SAUSA300_1875 – Exonuclease, Staphylococcus aureus [A0A0H2XGN9]

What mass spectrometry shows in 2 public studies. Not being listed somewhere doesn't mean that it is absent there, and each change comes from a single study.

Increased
• 6 µM L15 (5 h) vs DMSO, in Staphylococcus aureus USA300 Lac (JE2) cells: 1.8× (n=4)

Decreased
• 6 h vs 3 h of growth, in cells of Staphylococcus aureus USA300 LAC grown in TSB: 1.7× (n=4)
• 16 h vs 3 h of growth, in cells of Staphylococcus aureus USA300 LAC grown in TSB: 5.1× (n=4)